Title: Protein content of formalin-fixed paraffin-embedded rat kidney extracted with the Heat n' Beat method (1 to 255 of 5105)

Formalin-fixed, paraffin-embedded kidney from rats was deparaffinised, and its proteins were extracted and digested with the Heat n' Beat protocol. It was then analysed by label-free data-independent acquisition mass spectrometry. The work is part of a study comparing extraction methods for archival fixed tissue, so the material is whole kidney rather than a purified fraction.

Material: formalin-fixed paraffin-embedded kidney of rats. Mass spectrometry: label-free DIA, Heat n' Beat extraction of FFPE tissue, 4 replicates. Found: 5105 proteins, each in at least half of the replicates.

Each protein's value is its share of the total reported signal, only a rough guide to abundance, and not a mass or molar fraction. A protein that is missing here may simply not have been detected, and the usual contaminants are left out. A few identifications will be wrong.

1. Actb, Actin, cytoplasmic 1 [P60711]	2.8%
2. Hist2h3c2 [D3ZJ08]	2.2%
3. H2bc1, Histone H2B type 1-A [Q00729]	2%
4. Atp5f1a, ATP synthase F(1) complex subunit alpha, mitochondrial [P15999]	1.6%
5. Aldob, Fructose-bisphosphate aldolase [Q66HT1]	1.6%
6. H2az1, Histone H2A.Z [P0C0S7]	1.5%
7. Atp5f1b, ATP synthase F(1) complex catalytic subunit beta, mitochondrial [P10719]	1.4%
8. Hbb-b1 [A0A1K0H3R5]	1.2%
9. H4c2, Histone H4 [P62804]	1.2%
10. P02761, Major urinary protein	1.1%
11. Rida, 2-iminobutanoate/2-iminopropanoate deaminase [P52759]	0.83%
12. Hba-a1, Hemoglobin alpha, adult chain 3 [A0A0A0MP82]	0.83%
13. Eef1a1, Elongation factor 1-alpha 1 [P62630]	0.74%
14. Gsta2, Glutathione S-transferase alpha-2 [P04903]	0.73%
15. Ubbl1, Ubiquitin B like 1 [A0A8I5ZTA8]	0.73%
16. H1f2, H1.2 linker histone, cluster member [A0A0G2K654]	0.71%
17. ENSRNOG00000068856 [A0A8I5ZWK4]	0.67%
18. Ldhb, L-lactate dehydrogenase B chain [P42123]	0.66%
19. Fbp1, Fructose-1,6-bisphosphatase 1 [P19112]	0.63%
20. Atp1a1, Sodium/potassium-transporting ATPase subunit alpha-1 [P06685]	0.57%
21. Sod1, Superoxide dismutase [Cu-Zn] [P07632]	0.57%
22. H2bu1 [M0RBQ5]	0.5%
23. Mdh1, Malate dehydrogenase, cytoplasmic [O88989]	0.49%
24. H2bc18, Histone H3 [A0A8I5ZLH6]	0.47%
25. Prdx1, Peroxiredoxin-1 [Q63716]	0.45%
26. Aldh6a1, Methylmalonate-semialdehyde/malonate-semialdehyde dehydrogenase [acylating], mitochondrial [Q02253]	0.45%
27. Hspd1, 60 kDa heat shock protein, mitochondrial [P63039]	0.44%
28. Eno1, Alpha-enolase [P04764]	0.38%
29. Tuba4a, Tubulin alpha-4A chain [Q5XIF6]	0.36%
30. Acy1a, Aminoacylase-1A [Q6AYS7]	0.36%
31. Akr1a1, Aldo-keto reductase family 1 member A1 [P51635]	0.36%
32. Hao2, 2-Hydroxyacid oxidase 2 [Q07523]	0.36%
33. Mt-co2, Cytochrome c oxidase subunit 2 [P00406]	0.35%
34. Akr7a3, Aldo-keto reductase family 7 member A3 [P38918]	0.35%
35. Aadat, Kynurenine/alpha-aminoadipate aminotransferase, mitochondrial [Q64602]	0.35%
36. Ppia, Peptidyl-prolyl cis-trans isomerase [A0A0G2K1P0]	0.33%
37. LOC134480898, Glyceraldehyde-3-phosphate dehydrogenase [A0A0G2K7M1]	0.33%
38. Ggt1, Glutathione hydrolase 1 proenzyme [P07314]	0.32%
39. Tpm3, Tropomyosin alpha-3 chain [Q63610]	0.32%
40. Ubcl1, Ubiquitin C like 1 [A0A8I6A1Y5]	0.31%
41. Mdh2, Malate dehydrogenase, mitochondrial [P04636]	0.3%
42. Cat, Catalase [P04762]	0.29%
43. Hspe1, 10 kDa heat shock protein, mitochondrial [P26772]	0.28%
44. Cox5a, Cytochrome c oxidase subunit 5A, mitochondrial [P11240]	0.28%
45. Gsta3, Glutathione S-transferase alpha-3 [P04904]	0.28%
46. ENSRNOG00000069655 [A0A8I6AD02]	0.27%
47. Hsc70-ps1, Heat shock cognate protein 70, pseudogene 1 [M0RCB1]	0.26%
48. Gapdhs, Glyceraldehyde-3-phosphate dehydrogenase, testis-specific [Q9ESV6]	0.26%
49. Hspa2, Heat shock-related 70 kDa protein 2 [P14659]	0.25%
50. Eno3, Beta-enolase [P15429]	0.23%
51. Agxt2, Alanine--glyoxylate aminotransferase 2, mitochondrial [Q64565]	0.23%
52. Ywhaz, 14-3-3 protein zeta/delta [P63102]	0.23%
53. Ass1, Argininosuccinate synthase [P09034]	0.23%
54. Ezr, Ezrin [P31977]	0.23%
55. Acaa2, Acetyl-CoA acyltransferase 2 [G3V9U2]	0.23%
56. Tubb5, Tubulin beta-5 chain [P69897]	0.23%
57. Cryz, Quinone oxidoreductase [Q6AYT0]	0.23%
58. Gclm, Glutamate--cysteine ligase regulatory subunit [P48508]	0.23%
59. Rgn, Regucalcin [Q03336]	0.22%
60. Tubb4b, Tubulin beta chain [G3V7C6]	0.22%
61. Gstp1, Glutathione S-transferase P [P04906]	0.22%
62. Hoga1, 4-hydroxy-2-oxoglutarate aldolase, mitochondrial [D4A2K1]	0.22%
63. Hsp90ab1, Heat shock protein HSP 90-beta [P34058]	0.21%
64. Anpep, Aminopeptidase N [P15684]	0.21%
65. Atp5f1d, ATP synthase F(1) complex subunit delta, mitochondrial [G3V7Y3]	0.21%
66. Cth, Cystathionine gamma-lyase [Q9EQS4]	0.21%
67. Tuba1c, Tubulin alpha-1C chain [Q6AYZ1]	0.21%
68. Hspa5, Endoplasmic reticulum chaperone BiP [P06761]	0.2%
69. Gclc, Glutamate--cysteine ligase catalytic subunit [P19468]	0.2%
70. Tpi1, Triosephosphate isomerase [A0A8L2QAQ2]	0.2%
71. Glud1, Glutamate dehydrogenase 1, mitochondrial [P10860]	0.2%
72. Hnrnpa2b1, Heterogeneous nuclear ribonucleoproteins A2/B1 [F1LNF1]	0.19%
73. Pgk1, Phosphoglycerate kinase 1 [P16617]	0.19%
74. Hsp90aa1, Heat shock protein HSP 90-alpha [P82995]	0.18%
75. Dlst, Dihydrolipoyllysine-residue succinyltransferase component of 2-oxoglutarate dehydrogenase complex, mitochondrial [Q01205]	0.18%
76. Cpq, Carboxypeptidase Q [Q6IRK9]	0.18%
77. Gsta1, Glutathione S-transferase alpha-1 [P00502]	0.18%
78. AABR07025010.1, glyceraldehyde-3-phosphate dehydrogenase (phosphorylating) [D3ZGY4]	0.18%
79. Acad10 [A0A8I6AVL2]	0.18%
80. Nherf1, Na(+)/H(+) exchange regulatory cofactor NHE-RF1 [Q9JJ19]	0.18%
81. Myl6, Myosin light polypeptide 6 [Q64119]	0.18%
82. Aco2, Aconitate hydratase, mitochondrial [Q9ER34]	0.18%
83. Cox5b, Cytochrome c oxidase subunit 5B, mitochondrial [P12075]	0.18%
84. Gatm, Glycine amidinotransferase, mitochondrial [P50442]	0.18%
85. Cyp4a2, Cytochrome P450 4A2 [P20816]	0.17%
86. Ndufv2, NADH dehydrogenase [ubiquinone] flavoprotein 2, mitochondrial [P19234]	0.17%
87. Atp5po, ATP synthase peripheral stalk subunit OSCP, mitochondrial [Q06647]	0.17%
88. Gss, Glutathione synthetase [P46413]	0.17%
89. Atp1b1, Sodium/potassium-transporting ATPase subunit beta-1 [P07340]	0.17%
90. Got2, Aspartate aminotransferase, mitochondrial [P00507]	0.17%
91. Ddah1, N(G),N(G)-dimethylarginine dimethylaminohydrolase 1 [O08557]	0.17%
92. Aldh8a1, 2-aminomuconic semialdehyde dehydrogenase [D3ZXY4]	0.16%
93. Park7, Parkinson disease protein 7 homolog [O88767]	0.16%
94. Hint1, Adenosine 5'-monophosphoramidase HINT1 [P62959]	0.15%
95. Lrp2, Low-density lipoprotein receptor-related protein 2 [P98158]	0.15%
96. H2ac18, Histone H2A type 2-A [P0CC09]	0.15%
97. Acat1, Acetyl-CoA acetyltransferase, mitochondrial [P17764]	0.15%
98. Pc [A0A8I6AH57]	0.15%
99. Pgam1, Phosphoglycerate mutase 1 [P25113]	0.15%
100. Aldoart2, Fructose-bisphosphate aldolase [Q6AY07]	0.15%
101. Etfa, Electron transfer flavoprotein subunit alpha, mitochondrial [P13803]	0.15%
102. Uqcrc1, Cytochrome b-c1 complex subunit 1, mitochondrial [Q68FY0]	0.14%
103. Ca2, Carbonic anhydrase 2 [P27139]	0.14%
104. Gpx3, Glutathione peroxidase 3 [P23764]	0.14%
105. Glul, Glutamine synthetase [P09606]	0.14%
106. Fabp3, Fatty acid-binding protein, heart [P07483]	0.14%
107. Nme2, Nucleoside diphosphate kinase B [P19804]	0.14%
108. Idh2, Isocitrate dehydrogenase [NADP], mitochondrial [P56574]	0.14%
109. Atp5f1e, ATP synthase F(1) complex subunit epsilon, mitochondrial [P29418]	0.14%
110. Vdac1, Non-selective voltage-gated ion channel VDAC1 [Q9Z2L0]	0.14%
111. Alb, Albumin [P02770]	0.13%
112. Aldh9a1 [A0A8I6AQJ5]	0.13%
113. Prdx6 [A0A8I5ZYW1]	0.13%
114. Atp5f1c, ATP synthase F(1) complex subunit gamma, mitochondrial [P35435]	0.13%
115. Gapdh-ps17, glyceraldehyde-3-phosphate dehydrogenase (phosphorylating) [D3ZME3]	0.13%
116. Rps3, Small ribosomal subunit protein uS3 [P62909]	0.13%
117. Slc25a5, ADP/ATP translocase 2 [Q09073]	0.13%
118. Actn4, Alpha-actinin-4 [Q9QXQ0]	0.13%
119. Gm2a, Ganglioside GM2 activator [A0A8I6A5G9]	0.13%
120. Hspa8-ps23, Heat shock protein family A (Hsp70) member 8, pseudogene 23 [A0A8I6AQL9]	0.13%
121. Rps28, Small ribosomal subunit protein eS28 [P62859]	0.13%
122. Aldh7a1, Alpha-aminoadipic semialdehyde dehydrogenase [Q64057]	0.13%
123. Mif, Macrophage migration inhibitory factor [P30904]	0.12%
124. Tkt, Transketolase [P50137]	0.12%
125. Pdha1, Pyruvate dehydrogenase E1 component subunit alpha [A0A0G2JW90]	0.12%
126. Txn, Thioredoxin [P11232]	0.12%
127. Hadh, Hydroxyacyl-coenzyme A dehydrogenase, mitochondrial [Q9WVK7]	0.12%
128. Pyroxd2, Pyridine nucleotide-disulfide oxidoreductase domain-containing protein 2 [Q68FT3]	0.12%
129. Oat, Ornithine aminotransferase, mitochondrial [P04182]	0.12%
130. Ethe1 [B0BNJ4]	0.12%
131. Sult1c2a, Sulfotransferase 1C2A [Q9WUW9]	0.12%
132. Pebp1, Phosphatidylethanolamine-binding protein 1 [P31044]	0.11%
133. Cltc, Clathrin heavy chain [A0A8I6AGZ0]	0.11%
134. Dlat, Dihydrolipoyllysine-residue acetyltransferase component of pyruvate dehydrogenase complex, mitochondrial [P08461]	0.11%
135. Ywhag, 14-3-3 protein gamma [P61983]	0.11%
136. Idh1, Isocitrate dehydrogenase [NADP] cytoplasmic [P41562]	0.11%
137. Myh9, Myosin-9 [Q62812]	0.11%
138. Msn [A0A8I5ZUJ9]	0.11%
139. Gstt3, Glutathione S-transferase, theta 3 [A0A8I5ZLR0]	0.11%
140. Ndufs1 [A0A8L2Q7K1]	0.11%
141. Tst, Thiosulfate sulfurtransferase [P24329]	0.11%
142. Atp5pf, ATP synthase peripheral stalk subunit F6, mitochondrial [P21571]	0.11%
143. Ogdh, 2-oxoglutarate dehydrogenase complex component E1 [Q5XI78]	0.11%
144. Fah, Fumarylacetoacetase [P25093]	0.11%
145. Hbb [A0A8I6AUL4]	0.11%
146. Ces1f [A0A8I5ZUX9]	0.11%
147. Etfb, Electron transfer flavoprotein subunit beta [Q68FU3]	0.11%
148. Hspa9, Stress-70 protein, mitochondrial [A0A8I5ZR52]	0.11%
149. Prdx3, Thioredoxin-dependent peroxide reductase, mitochondrial [A0A8I5ZMG4]	0.11%
150. ENSRNOG00000068792 [A0A0G2JWC0]	0.11%
151. Atp2a1, Sarcoplasmic/endoplasmic reticulum calcium ATPase 1 [Q64578]	0.11%
152. Slc3a1, Amino acid transporter heavy chain SLC3A1 [Q64319]	0.11%
153. Pkm, Pyruvate kinase [A0A8L2Q7B9]	0.1%
154. Atp6v1b2, V-type proton ATPase subunit B, brain isoform [P62815]	0.1%
155. Ak4, Adenylate kinase 4, mitochondrial [Q9WUS0]	0.1%
156. Pter, N-acetyltaurine hydrolase [Q63530]	0.1%
157. Oxct1, Succinyl-CoA:3-ketoacid coenzyme A transferase 1, mitochondrial [B2GV06]	0.1%
158. Cndp2, Cytosolic non-specific dipeptidase [Q6Q0N1]	0.1%
159. Atp6v1a, V-type proton ATPase catalytic subunit A [D4A133]	0.1%
160. Akr7a2, Aflatoxin B1 aldehyde reductase member 2 [Q8CG45]	0.1%
161. Sdha, Succinate dehydrogenase [ubiquinone] flavoprotein subunit, mitochondrial [Q920L2]	0.1%
162. H1-1, Histone H1.1 [D4A3K5]	0.1%
163. Prdx2, Peroxiredoxin-2 [A0A0G2JSH9]	0.1%
164. Oscp1 [A0A8I5ZUB2]	0.099%
165. Calr, Calreticulin [P18418]	0.099%
166. Aldh4a1, Delta-1-pyrroline-5-carboxylate dehydrogenase, mitochondrial [P0C2X9]	0.099%
167. Uqcrc2, Cytochrome b-c1 complex subunit 2, mitochondrial [P32551]	0.099%
168. Rpl23a, Large ribosomal subunit protein uL23 [P62752]	0.098%
169. Dao, D-amino-acid oxidase [O35078]	0.098%
170. Sord, Sorbitol dehydrogenase [P27867]	0.098%
171. Akr1e2, 1,5-anhydro-D-fructose reductase [Q5U1Y4]	0.097%
172. Q5U2Q3, Ester hydrolase C11orf54 homolog	0.097%
173. Pfn1, Profilin-1 [P62963]	0.096%
174. Echs1, Enoyl-CoA hydratase, mitochondrial [P14604]	0.096%
175. Rps4x, Small ribosomal subunit protein eS4 [P62703]	0.096%
176. Pdzk1, Na(+)/H(+) exchange regulatory cofactor NHE-RF3 [Q9JJ40]	0.095%
177. Atp5pb, ATP synthase peripheral stalk subunit b, mitochondrial [P19511]	0.095%
178. Cryl1, Lambda-crystallin homolog [Q811X6]	0.092%
179. Prdx5, Peroxiredoxin-5, mitochondrial [Q9R063]	0.092%
180. Ttr, Transthyretin [P02767]	0.091%
181. Cyp4a3, Cytochrome P450, family 4, subfamily a, polypeptide 3 [D3ZHZ6]	0.09%
182. Selenbp1, Methanethiol oxidase [Q8VIF7]	0.09%
183. Rpl26, Large ribosomal subunit protein uL24 [G3V6I9]	0.089%
184. Ahnak, AHNAK nucleoprotein [A0A0G2JUA5]	0.089%
185. Hnrnpk, Heterogeneous nuclear ribonucleoprotein K [A0A8L2QEP8]	0.088%
186. Pepd, Xaa-Pro dipeptidase [Q5I0D7]	0.086%
187. Rpl6, Large ribosomal subunit protein eL6 [P21533]	0.086%
188. Pdhb, Pyruvate dehydrogenase E1 component subunit beta, mitochondrial [P49432]	0.086%
189. Hsd17b4, Peroxisomal multifunctional enzyme type 2 [P97852]	0.086%
190. Rps9 [A0A8I5ZM91]	0.086%
191. Dpp4, Dipeptidyl peptidase 4 [A0A0G2JTX5]	0.086%
192. Asl, Argininosuccinate lyase [P20673]	0.086%
193. Lyz1, Lysozyme C-1 [P00697]	0.085%
194. Khk, Ketohexokinase [Q02974]	0.084%
195. Rab1A, Ras-related protein Rab-1A [Q6NYB7]	0.084%
196. Atp5pd, ATP synthase peripheral stalk subunit d, mitochondrial [P31399]	0.082%
197. Cox6c2, Cytochrome c oxidase subunit 6C-2 [P11951]	0.081%
198. Gdi2, Rab GDP dissociation inhibitor beta [P50399]	0.081%
199. Hsd17b10, 3-hydroxyacyl-CoA dehydrogenase type-2 [O70351]	0.08%
200. Nnt [A0A8I6AQG5]	0.08%
201. Cdh16, Cadherin-16 [G3V7L4]	0.079%
202. Slc25a4, ADP/ATP translocase 1 [Q05962]	0.079%
203. Comt, Catechol O-methyltransferase [P22734]	0.079%
204. Fh, Fumarate hydratase, mitochondrial [P14408]	0.078%
205. Rpl7, Large ribosomal subunit protein uL30 [P05426]	0.078%
206. Cfl1, Cofilin-1 [P45592]	0.077%
207. Aldh1a1, Aldehyde dehydrogenase 1A1 [P51647]	0.077%
208. Pdia3, Protein disulfide-isomerase A3 [P11598]	0.077%
209. Gpx1, Glutathione peroxidase 1 [P04041]	0.076%
210. Vdac2, Non-selective voltage-gated ion channel VDAC2 [P81155]	0.076%
211. Ckb, Creatine kinase B-type [P07335]	0.076%
212. Glyat, Glycine N-acyltransferase [Q5PQT3]	0.075%
213. Dstn, Destrin [Q7M0E3]	0.074%
214. Dld, Dihydrolipoyl dehydrogenase, mitochondrial [Q6P6R2]	0.074%
215. Tpm4, Tropomyosin alpha-4 chain [P09495]	0.074%
216. Eef2, Elongation factor 2 [P05197]	0.074%
217. Ldha, L-lactate dehydrogenase A chain [P04642]	0.074%
218. Atp5mf, ATP synthase F(0) complex subunit f, mitochondrial [D3ZAF6]	0.074%
219. Acy3, N-acyl-aromatic-L-amino acid amidohydrolase (carboxylate-forming) [Q5M876]	0.074%
220. Rpl4, Large ribosomal subunit protein uL4 [P50878]	0.073%
221. Acadl, Long-chain specific acyl-CoA dehydrogenase, mitochondrial [P15650]	0.073%
222. Ahcy, Adenosylhomocysteinase [P10760]	0.073%
223. Tmlhe, Trimethyllysine dioxygenase, mitochondrial [Q91ZW6]	0.072%
224. Cycs, Cytochrome c, somatic [P62898]	0.072%
225. Actg1, Actin, cytoplasmic 2 [P63259]	0.072%
226. Mep1a, Meprin A subunit alpha [Q64230]	0.072%
227. Abhd14b, Putative protein-lysine deacylase ABHD14B [Q6DGG1]	0.072%
228. Rpl7a, Large ribosomal subunit protein eL8 [P62425]	0.072%
229. Eci1, Enoyl-CoA delta isomerase 1, mitochondrial [P23965]	0.071%
230. Rpl22, Large ribosomal subunit protein eL22 [A0A8I6GCY8]	0.071%
231. Ndrg1, Protein NDRG1 [Q6JE36]	0.071%
232. Pcbd1, Pterin-4-alpha-carbinolamine dehydratase [P61459]	0.071%
233. Shmt2, Serine hydroxymethyltransferase [Q5U3Z7]	0.071%
234. H1-5, Histone H1.5 [D3ZBN0]	0.069%
235. Aqp1, Aquaporin-1 [P29975]	0.068%
236. Rps27a-ps28, Ubiquitin-ribosomal protein eS31 fusion protein [F1LU69]	0.068%
237. Cox4i1, Cytochrome c oxidase subunit 4 isoform 1, mitochondrial [P10888]	0.068%
238. Vdac3, Non-selective voltage-gated ion channel VDAC3 [Q9R1Z0]	0.068%
239. Pklr, Pyruvate kinase PKLR [P12928]	0.067%
240. Atp2a2, Sarcoplasmic/endoplasmic reticulum calcium ATPase 2 [P11507]	0.067%
241. Ddt, D-dopachrome decarboxylase [P80254]	0.066%
242. Ivd, Isovaleryl-CoA dehydrogenase, mitochondrial [P12007]	0.066%
243. LOC100911361, Heterogeneous nuclear ribonucleoprotein A3 [D4A6A2]	0.065%
244. Acadm, Medium-chain specific acyl-CoA dehydrogenase, mitochondrial [P08503]	0.065%
245. Actn1, Actinin, alpha 1 [Q6T487]	0.065%
246. Rps8, Small ribosomal subunit protein eS8 [P62243]	0.065%
247. Uqcrfs1, Cytochrome b-c1 complex subunit Rieske, mitochondrial [P20788]	0.064%
248. Ptms, Parathymosin [P04550]	0.064%
249. Suclg2, Succinate--CoA ligase [GDP-forming] subunit beta, mitochondrial [F1LPV8]	0.064%
250. Tufm, Elongation factor Tu, mitochondrial [P85834]	0.064%
251. Anxa5, Annexin A5 [P14668]	0.064%
252. Aifm1, Apoptosis-inducing factor 1, mitochondrial [Q9JM53]	0.064%
253. Rpl15, Large ribosomal subunit protein eL15 [P61314]	0.063%
254. Rpl8, Large ribosomal subunit protein uL2 [P62919]	0.063%
255. Sptbn1, Spectrin beta chain [G3V6S0]	0.063%

Proximal tubule enzymes such as aldolase B, fructose-1,6-bisphosphatase, Ggt1, Hao2 and alpha-class glutathione S-transferases are among the most abundant proteins. Major urinary protein (alpha-2u-globulin) ranks high, which fits its known build-up in the proximal tubules of male rats. Haemoglobin chains come from blood retained in the tissue.